# TG 60:10

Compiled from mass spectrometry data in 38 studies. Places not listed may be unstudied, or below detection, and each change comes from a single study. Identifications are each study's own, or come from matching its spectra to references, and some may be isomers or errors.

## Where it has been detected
blood plasma (Homo sapiens) [5 studies]
liver (Mus musculus) [5 studies]
blood serum (Homo sapiens) [4 studies]
retina (Mus musculus) [3 studies]
Huh-7 Lok cells (Homo sapiens) [2 studies]
heart (Mus musculus) [2 studies]
kidney (Mus musculus) [2 studies]
sciatic nerve (Mus musculus) [2 studies]
blood plasma (Mus musculus) [2 studies]
skeletal muscle (Mus musculus) [2 studies]
GSC 8-11 cells (Homo sapiens) [1 study]
BT-549 cells (Homo sapiens) [1 study]
subcutaneous adipose tissue (Homo sapiens) [1 study]
visceral adipose tissue (Homo sapiens) [1 study]
prostate (Homo sapiens) [1 study]
hepatocytes (Homo sapiens) [1 study]
frontal cortex (Homo sapiens) [1 study]
Hep3B cells (Homo sapiens) [1 study]
dorsal root ganglion (Mus musculus) [1 study]
epididymal adipose tissue (Mus musculus) [1 study]
cerebral cortex (Mus musculus) [1 study]
blood serum (Mus musculus) [1 study]
blood plasma (Rattus norvegicus) [1 study]
supraspinatus muscle (Rattus norvegicus) [1 study]
distal colon (Rattus norvegicus) [1 study]
colon (Rattus norvegicus) [1 study]
blood serum (Rattus norvegicus) [1 study]

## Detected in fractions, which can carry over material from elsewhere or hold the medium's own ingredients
frontal cortex, extracellular vesicles (Homo sapiens) [1 study]

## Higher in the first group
high-fat diet vs control diet, at 16 weeks [blood plasma of male C57BL/6 mice]: 1.6-fold (n=10)
high-fat diet vs control diet, at 24 weeks [blood plasma of male C57BL/6 mice]: 2.3-fold (n=8)
isoproterenol-induced myocardial ischemia vs control [plasma of male Sprague-Dawley rats]: 3.3-fold (n=6)
fasted vs fed in TgL mice after tamoxifen [serum of adult mice]: 1.9-fold (n=4)
eleostearic acid (25 µM, 8 h) vs vehicle, both with non-targeting siRNA [human BT-549 breast cancer cells]: 1.6-fold (n=3)
eleostearic acid (25 µM, 8 h) vs vehicle, both with ACSL1 siRNA [human BT-549 breast cancer cells]: 2-fold (n=3)
fish oil vs control [colon of rats]: 4.3-fold (n=3)
fish oil vs no fish oil, both with AOM [colon of rats]: 4.9-fold (n=3)
fish oil vs no fish oil, without tumor [distal colon of rats]: 4.3-fold (n=3)
fish oil vs no fish oil, with tumor [distal colon of rats]: 4.5-fold (n=3)
oleic acid (24 h) vs basal medium, in wild-type PNPLA3 cells [human Hep3B cells expressing wild-type PNPLA3]: 3.1-fold (n=12)
oleic acid (24 h) vs basal medium, in PNPLA3(I148M) cells [human Hep3B cells expressing PNPLA3(I148M)]: 2.6-fold (n=12)
obese vs lean, subcutaneous depot [subcutaneous white adipose tissue pools from humans]: 3.6-fold (n=3)
10 days after rotator cuff tear vs before tear [left supraspinatus muscle of rats]: 3.4-fold (n=5)
30 days after rotator cuff tear vs before tear [left supraspinatus muscle of rats]: 3.3-fold (n=5)
60 days after rotator cuff tear vs before tear [left supraspinatus muscle of rats]: 3.8-fold (n=5)

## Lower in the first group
diet reversal to 10% fat vs continued high-fat diet, at 24 weeks [blood plasma of male C57BL/6 mice]: 1.6-fold (n=8)
lauric acid-rich diet vs normal chow, both with vehicle [plasma of female mice with experimental autoimmune encephalomyelitis]: 11-fold (n=9)
diet reversal to 10% fat vs continued high-fat diet, at 24 weeks [dorsal root ganglia of male C57BL/6 mice]: 1.7-fold (n=10)
fatty acid-enriched medium vs untreated [cultured primary human hepatocytes]: 2.1-fold (n=4)